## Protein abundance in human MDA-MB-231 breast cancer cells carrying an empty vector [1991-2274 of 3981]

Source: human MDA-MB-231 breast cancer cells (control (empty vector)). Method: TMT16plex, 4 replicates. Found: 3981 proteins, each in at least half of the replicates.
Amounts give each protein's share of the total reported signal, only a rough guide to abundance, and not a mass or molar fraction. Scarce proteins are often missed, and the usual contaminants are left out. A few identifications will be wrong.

SETD7 (Histone-lysine N-methyltransferase SETD7): 42 ppm; SH3KBP1 (SH3 domain-containing kinase-binding protein 1): 42 ppm; STK4 (Serine/threonine-protein kinase 4): 42 ppm; UBR5 (E3 ubiquitin-protein ligase UBR5): 41 ppm; OTUD6B (Deubiquitinase OTUD6B): 41 ppm; RPL36A (Large ribosomal subunit protein eL42): 41 ppm; UBE3A (Ubiquitin-protein ligase E3A): 41 ppm; IFIT2 (Interferon-induced protein with tetratricopeptide repeats 2): 41 ppm; NXN (Nucleoredoxin): 41 ppm; PDCD6 (Programmed cell death protein 6): 41 ppm; AFDN (Afadin): 41 ppm; LARP7 (La-related protein 7): 41 ppm; NELFCD (Negative elongation factor C/D): 41 ppm; RRAS2 (Ras-related protein R-Ras2): 41 ppm; LEO1 (RNA polymerase-associated protein LEO1): 41 ppm; EED (Polycomb protein EED): 41 ppm; NUDT16 (U8 snoRNA-decapping enzyme): 41 ppm; UACA (Uveal autoantigen with coiled-coil domains and ankyrin repeats): 41 ppm; CTBP2 (C-terminal-binding protein 2): 41 ppm; BASP1 (Brain acid soluble protein 1): 41 ppm; NUDT1 (Oxidized purine nucleoside triphosphate hydrolase): 41 ppm; POLR2C (DNA-directed RNA polymerase II subunit RPB3): 41 ppm; FKBP5 (Peptidyl-prolyl cis-trans isomerase FKBP5): 41 ppm; TUBGCP2 (Gamma-tubulin complex component 2): 41 ppm; KCTD12 (BTB/POZ domain-containing protein KCTD12): 41 ppm; SERF2 (Small EDRK-rich factor 2): 41 ppm.
NELFE (Negative elongation factor E): 41 ppm; TRMT5 (tRNA (guanine(37)-N(1))-methyltransferase): 41 ppm; CRNKL1 (Crooked neck-like protein 1): 40 ppm; NEDD8 (Ubiquitin-like protein NEDD8): 40 ppm; AMPD2 (AMP deaminase 2): 40 ppm; NDUFV1 (NADH dehydrogenase [ubiquinone] flavoprotein 1, mitochondrial): 40 ppm; ERC1 (ELKS/Rab6-interacting/CAST family member 1): 40 ppm; TECR (Very-long-chain enoyl-CoA reductase): 40 ppm; GFUS (GDP-L-fucose synthase): 40 ppm; MAIP1 (m-AAA protease-interacting protein 1, mitochondrial): 40 ppm; CMTR1 (Cap-specific mRNA (nucleoside-2'-O-)-methyltransferase 1): 40 ppm; STT3B (Dolichyl-diphosphooligosaccharide--protein glycosyltransferase subunit STT3B): 40 ppm; THOC5 (THO complex subunit 5): 40 ppm; NEDD4 (E3 ubiquitin-protein ligase NEDD4): 40 ppm; SSU72 (RNA polymerase II subunit A C-terminal domain phosphatase SSU72): 40 ppm; MAGED2 (Melanoma-associated antigen D2): 40 ppm; IGBP1 (Immunoglobulin-binding protein 1): 40 ppm; TP53 (Cellular tumor antigen p53): 40 ppm; IGF2R (Cation-independent mannose-6-phosphate receptor): 40 ppm; RRP15 (RRP15-like protein): 40 ppm; ORC3 (Origin recognition complex subunit 3): 40 ppm; GATAD2B (Transcriptional repressor p66-beta): 40 ppm; TMED5 (Transmembrane emp24 domain-containing protein 5): 40 ppm; NOL7 (U3 small nucleolar RNA-associated protein NOL7): 40 ppm; TUBB3 (Tubulin beta-3 chain): 40 ppm; AHNAK2 (Protein AHNAK2): 40 ppm.
TPRKB (EKC/KEOPS complex subunit TPRKB): 40 ppm; LAMP2 (Lysosome-associated membrane glycoprotein 2): 39 ppm; PDXK (Pyridoxal kinase): 39 ppm; BRAT1 (Integrator complex assembly factor BRAT1): 39 ppm; TPMT (Thiopurine S-methyltransferase): 39 ppm; COIL (Coilin): 39 ppm; AK6 (Adenylate kinase isoenzyme 6): 39 ppm; PTPA (Serine/threonine-protein phosphatase 2A activator): 39 ppm; PITRM1 (Presequence protease, mitochondrial): 39 ppm; FTL (Ferritin light chain): 39 ppm; PELP1 (Proline-, glutamic acid- and leucine-rich protein 1): 39 ppm; MRPL11 (Large ribosomal subunit protein uL11m): 38 ppm; NCBP3 (Nuclear cap-binding protein subunit 3): 38 ppm; PDXDC1 (Pyridoxal-dependent decarboxylase domain-containing protein 1): 38 ppm; ENY2 (Transcription and mRNA export factor ENY2): 38 ppm; TMED7 (Transmembrane emp24 domain-containing protein 7): 38 ppm; RBM5 (RNA-binding protein 5): 38 ppm; SYNGR2 (Synaptogyrin-2): 38 ppm; GCA (Grancalcin): 38 ppm; ACYP1 (Acylphosphatase-1): 38 ppm; PYCR2 (Pyrroline-5-carboxylate reductase 2): 38 ppm; NDRG3 (Protein NDRG3): 38 ppm; HIBADH (3-hydroxyisobutyrate dehydrogenase, mitochondrial): 38 ppm; USP24 (Ubiquitin carboxyl-terminal hydrolase 24): 38 ppm; SURF4 (Surfeit locus protein 4): 38 ppm; RAC1 (Ras-related C3 botulinum toxin substrate 1): 38 ppm.
PDRG1 (p53 and DNA damage-regulated protein 1): 38 ppm; GIGYF2 (GRB10-interacting GYF protein 2): 38 ppm; RNASEH2A (Ribonuclease H2 subunit A): 38 ppm; H2AC21 (Histone H2A type 2-B): 38 ppm; GNB4 (Guanine nucleotide-binding protein subunit beta-4): 38 ppm; ARHGEF18 (Rho guanine nucleotide exchange factor 18): 38 ppm; UBE2V2 (Ubiquitin-conjugating enzyme E2 variant 2): 38 ppm; CA2 (Carbonic anhydrase 2): 38 ppm; POGLUT3 (Protein O-glucosyltransferase 3): 38 ppm; HPF1 (Histone PARylation factor 1): 38 ppm; RPS27 (Small ribosomal subunit protein eS27): 37 ppm; PMVK (Phosphomevalonate kinase): 37 ppm; PSPH (Phosphoserine phosphatase): 37 ppm; PODXL (Podocalyxin): 37 ppm; POGZ (Pogo transposable element with ZNF domain): 37 ppm; CKS1B (Cyclin-dependent kinases regulatory subunit 1): 37 ppm; CSTF2T (Cleavage stimulation factor subunit 2 tau variant): 37 ppm; RAI14 (Ankycorbin): 37 ppm; WDFY1 (WD repeat and FYVE domain-containing protein 1): 37 ppm; COA7 (Cytochrome c oxidase assembly factor 7): 37 ppm; SETD3 (Actin-histidine N-methyltransferase): 37 ppm; RHOG (Rho-related GTP-binding protein RhoG): 37 ppm; POLDIP2 (Polymerase delta-interacting protein 2): 37 ppm; IST1 (IST1 homolog): 37 ppm; RTF2 (Replication termination factor 2): 37 ppm; MEAK7 (MTOR-associated protein MEAK7): 36 ppm.
MRPS22 (Small ribosomal subunit protein mS22): 36 ppm; GAMT (Guanidinoacetate N-methyltransferase): 36 ppm; ATL2 (Atlastin-2): 36 ppm; TMX2 (Thioredoxin-related transmembrane protein 2): 36 ppm; PRIM1 (DNA primase small subunit): 36 ppm; SNRPF (Small nuclear ribonucleoprotein F): 36 ppm; PSME3IP1 (PSME3-interacting protein): 36 ppm; GMPPB (Mannose-1-phosphate guanylyltransferase catalytic subunit beta): 36 ppm; NUBP1 (Cytosolic Fe-S cluster assembly factor NUBP1): 36 ppm; COPS7B (COP9 signalosome complex subunit 7b): 36 ppm; TMED9 (Transmembrane emp24 domain-containing protein 9): 36 ppm; TRMT1 (tRNA (guanine(26)-N(2))-dimethyltransferase): 36 ppm; RNF114 (E3 ubiquitin-protein ligase RNF114): 36 ppm; FOSL1 (Fos-related antigen 1): 36 ppm; PDCL3 (Phosducin-like protein 3): 36 ppm; AACS (Acetoacetyl-CoA synthetase): 36 ppm; SEC11A (Signal peptidase complex catalytic subunit SEC11A): 36 ppm; CALB2 (Calretinin): 36 ppm; SMAP1 (Stromal membrane-associated protein 1): 36 ppm; LBR (Delta(14)-sterol reductase LBR): 36 ppm; FMNL1 (Formin-like protein 1): 36 ppm; COPS7A (COP9 signalosome complex subunit 7a): 36 ppm; HDHD5 (Haloacid dehalogenase-like hydrolase domain-containing 5): 36 ppm; HYI (Putative hydroxypyruvate isomerase): 36 ppm; KRR1 (KRR1 small subunit processome component homolog): 36 ppm; ANAPC1 (Anaphase-promoting complex subunit 1): 36 ppm.
NOP14 (Nucleolar protein 14): 36 ppm; NDRG1 (Protein NDRG1): 36 ppm; SYAP1 (Synapse-associated protein 1): 36 ppm; ENSA (Alpha-endosulfine): 36 ppm; SLC7A5 (Large neutral amino acids transporter small subunit 1): 36 ppm; DLGAP4 (Disks large-associated protein 4): 36 ppm; GMPPA (Mannose-1-phosphate guanylyltransferase regulatory subunit alpha): 36 ppm; GPATCH4 (G patch domain-containing protein 4): 35 ppm; HBS1L (HBS1-like protein): 35 ppm; NT5C (5'(3')-deoxyribonucleotidase, cytosolic type): 35 ppm; CLPB (Mitochondrial disaggregase): 35 ppm; TRIR (Telomerase RNA component interacting RNase): 35 ppm; UTP6 (U3 small nucleolar RNA-associated protein 6 homolog): 35 ppm; P4HA1 (Prolyl 4-hydroxylase subunit alpha-1): 35 ppm; UBA5 (Ubiquitin-like modifier-activating enzyme 5): 35 ppm; NSDHL (Sterol-4-alpha-carboxylate 3-dehydrogenase, decarboxylating): 35 ppm; MSTO1 (Protein misato homolog 1): 35 ppm; POP1 (Ribonucleases P/MRP protein subunit POP1): 35 ppm; PUM1 (Pumilio homolog 1): 35 ppm; ACAA2 (3-ketoacyl-CoA thiolase, mitochondrial): 35 ppm; PLK1 (Serine/threonine-protein kinase PLK1): 35 ppm; CAVIN3 (Caveolae-associated protein 3): 35 ppm; PUS7 (Pseudouridylate synthase 7 homolog): 35 ppm; RACGAP1 (Rac GTPase-activating protein 1): 35 ppm; CETN2 (Centrin-2): 35 ppm; HEBP2 (Heme-binding protein 2): 35 ppm.
LANCL1 (Glutathione S-transferase LANCL1): 35 ppm; NDUFA5 (NADH dehydrogenase [ubiquinone] 1 alpha subcomplex subunit 5): 35 ppm; TOMM20 (Mitochondrial import receptor subunit TOM20 homolog): 35 ppm; NCBP2 (Nuclear cap-binding protein subunit 2): 35 ppm; MRPS7 (Small ribosomal subunit protein uS7m): 35 ppm; DLG1 (Disks large homolog 1): 35 ppm; ATG7 (Ubiquitin-like modifier-activating enzyme ATG7): 35 ppm; NKRF (NF-kappa-B-repressing factor): 35 ppm; SKIC8 (Superkiller complex protein 8): 35 ppm; RAVER1 (Ribonucleoprotein PTB-binding 1): 35 ppm; DYNLL2 (Dynein light chain 2, cytoplasmic): 35 ppm; RNF40 (E3 ubiquitin-protein ligase BRE1B): 34 ppm; NUDCD3 (NudC domain-containing protein 3): 34 ppm; PEX19 (Peroxisomal biogenesis factor 19): 34 ppm; GOLPH3 (Golgi phosphoprotein 3): 34 ppm; SCRIB (Protein scribble homolog): 34 ppm; TTC27 (Tetratricopeptide repeat protein 27): 34 ppm; VPS45 (Vacuolar protein sorting-associated protein 45): 34 ppm; SEC24A (Protein transport protein Sec24A): 34 ppm; EXOC7 (Exocyst complex component 7): 34 ppm; PKN2 (Serine/threonine-protein kinase N2): 34 ppm; MDN1 (Midasin): 34 ppm; KIF23 (Kinesin-like protein KIF23): 34 ppm; LYPLA1 (Acyl-protein thioesterase 1): 34 ppm; SMARCB1 (SWI/SNF-related matrix-associated actin-dependent regulator of chromatin subfamily B member 1): 34 ppm; CPS1 (Carbamoyl-phosphate synthase [ammonia], mitochondrial): 33 ppm.
ARL2 (ADP-ribosylation factor-like protein 2): 33 ppm; KIFBP (KIF-binding protein): 33 ppm; TTI1 (TELO2-interacting protein 1 homolog): 33 ppm; PAF1 (RNA polymerase II-associated factor 1 homolog): 33 ppm; CIAO2B (Cytosolic iron-sulfur assembly component 2B): 33 ppm; SF3B5 (Splicing factor 3B subunit 5): 33 ppm; CLGN (Calmegin): 33 ppm; DCP1A (mRNA-decapping enzyme 1A): 33 ppm; NUDT9 (ADP-ribose pyrophosphatase, mitochondrial): 33 ppm; H1-10 (Histone H1.10): 33 ppm; MRPS9 (Small ribosomal subunit protein uS9m): 33 ppm; PPP1R8 (Nuclear inhibitor of protein phosphatase 1): 33 ppm; GOLGA3 (Golgin subfamily A member 3): 33 ppm; GSTT2B (Glutathione S-transferase theta-2B): 33 ppm; UQCR10 (Cytochrome b-c1 complex subunit 9): 33 ppm; RPF2 (Ribosome production factor 2 homolog): 33 ppm; UFL1 (E3 UFM1-protein ligase 1): 33 ppm; RAD23A (UV excision repair protein RAD23 homolog A): 33 ppm; NFKB2 (Nuclear factor NF-kappa-B p100 subunit): 33 ppm; RANBP9 (Ran-binding protein 9): 33 ppm; RIPK1 (Receptor-interacting serine/threonine-protein kinase 1): 33 ppm; RELA (Transcription factor p65): 33 ppm; TNS3 (Tensin-3): 32 ppm; SUCLG1 (Succinate--CoA ligase [ADP/GDP-forming] subunit alpha, mitochondrial): 32 ppm; ASAP1 (Arf-GAP with SH3 domain, ANK repeat and PH domain-containing protein 1): 32 ppm; VPS53 (Vacuolar protein sorting-associated protein 53 homolog): 32 ppm.
GLRX5 (Glutaredoxin-related protein 5, mitochondrial): 32 ppm; RPP30 (Ribonuclease P protein subunit p30): 32 ppm; SMTN (Smoothelin): 32 ppm; NEK9 (Serine/threonine-protein kinase Nek9): 32 ppm; PRP4K (Serine/threonine-protein kinase PRP4 homolog): 32 ppm; PHPT1 (14 kDa phosphohistidine phosphatase): 32 ppm; CYB5R3 (NADH-cytochrome b5 reductase 3): 32 ppm; RER1 (Protein RER1): 32 ppm; HSBP1 (Heat shock factor-binding protein 1): 32 ppm; UBE2G2 (Ubiquitin-conjugating enzyme E2 G2): 32 ppm; CYB5A (Cytochrome b5): 32 ppm; CLPP (ATP-dependent Clp protease proteolytic subunit, mitochondrial): 32 ppm; ACTR10 (Actin-related protein 10): 32 ppm; CAMK2D (Calcium/calmodulin-dependent protein kinase type II subunit delta): 32 ppm; RMDN1 (Regulator of microtubule dynamics protein 1): 32 ppm; LRRC20 (Leucine-rich repeat-containing protein 20): 32 ppm; INTS14 (Integrator complex subunit 14): 32 ppm; S100A9 (Protein S100-A9): 32 ppm; POLRMT (DNA-directed RNA polymerase, mitochondrial): 32 ppm; OVCA2 (Esterase OVCA2): 32 ppm; STK24 (Serine/threonine-protein kinase 24): 32 ppm; FBXL18 (F-box/LRR-repeat protein 18): 32 ppm, seen in 2 of 4; FNTA (Protein farnesyltransferase/geranylgeranyltransferase type-1 subunit alpha): 32 ppm; NTMT1 (N-terminal Xaa-Pro-Lys N-methyltransferase 1): 32 ppm; RAD50 (DNA repair protein RAD50): 32 ppm; MAN2A1 (Alpha-mannosidase 2): 32 ppm.
PPP2CB (Serine/threonine-protein phosphatase 2A catalytic subunit beta isoform): 31 ppm; RAP1B (Ras-related protein Rap-1b): 31 ppm; CASP8 (Caspase-8): 31 ppm; OCIAD2 (OCIA domain-containing protein 2): 31 ppm; AHCTF1 (Protein ELYS): 31 ppm; FOXK1 (Forkhead box protein K1): 31 ppm; ACAA1 (3-ketoacyl-CoA thiolase, peroxisomal): 31 ppm; DCTN5 (Dynactin subunit 5): 31 ppm; AXL (Tyrosine-protein kinase receptor UFO): 31 ppm; C11orf54 (Ester hydrolase C11orf54): 31 ppm; USP13 (Ubiquitin carboxyl-terminal hydrolase 13): 31 ppm; METTL13 (eEF1A lysine and N-terminal methyltransferase): 31 ppm; TXNDC9 (Thioredoxin domain-containing protein 9): 31 ppm; UBFD1 (Ubiquitin domain-containing protein UBFD1): 31 ppm; MRPL28 (Large ribosomal subunit protein bL28m): 31 ppm; KIFC1 (Kinesin-like protein KIFC1): 31 ppm; BTAF1 (TATA-binding protein-associated factor 172): 31 ppm; MRPL58 (Large ribosomal subunit protein mL62): 31 ppm; PTMS (Parathymosin): 31 ppm; GSTZ1 (Maleylacetoacetate isomerase): 31 ppm; LSM4 (U6 snRNA-associated Sm-like protein LSm4): 30 ppm; MRPL38 (Large ribosomal subunit protein mL38): 30 ppm; PCK2 (Phosphoenolpyruvate carboxykinase [GTP], mitochondrial): 30 ppm; MVB12A (Multivesicular body subunit 12A): 30 ppm; H1-2 (Histone H1.2): 30 ppm; ACBD6 (Acyl-CoA-binding domain-containing protein 6): 30 ppm.
PPP1R13L (RelA-associated inhibitor): 30 ppm; FAM98A (Protein FAM98A): 30 ppm; DECR1 (2,4-dienoyl-CoA reductase [(3E)-enoyl-CoA-producing], mitochondrial): 30 ppm; STAG2 (Cohesin subunit SA-2): 30 ppm; NSD2 (Histone-lysine N-methyltransferase NSD2): 30 ppm; HSPA14 (Heat shock 70 kDa protein 14): 30 ppm; TNPO2 (Transportin-2): 30 ppm; TM9SF2 (Transmembrane 9 superfamily member 2): 30 ppm; TK1 (Thymidine kinase, cytosolic): 30 ppm; PHF6 (PHD finger protein 6): 30 ppm; FTH1 (Ferritin heavy chain): 30 ppm; GPD1L (Glycerol-3-phosphate dehydrogenase 1-like protein): 30 ppm; TP53RK (EKC/KEOPS complex subunit TP53RK): 30 ppm; SMYD5 (Protein-lysine N-trimethyltransferase SMYD5): 30 ppm; GOLGB1 (Golgin subfamily B member 1): 30 ppm; TBC1D13 (TBC1 domain family member 13): 30 ppm; TXNL4A (Thioredoxin-like protein 4A): 30 ppm; MRPS23 (Small ribosomal subunit protein mS23): 30 ppm; FRMD6 (FERM domain-containing protein 6): 30 ppm; ADAM10 (Disintegrin and metalloproteinase domain-containing protein 10): 30 ppm; PHLDA1 (Pleckstrin homology-like domain family A member 1): 30 ppm; C12orf57 (Protein C10): 30 ppm; CMSS1 (Protein CMSS1): 30 ppm; MVK (Mevalonate kinase): 30 ppm.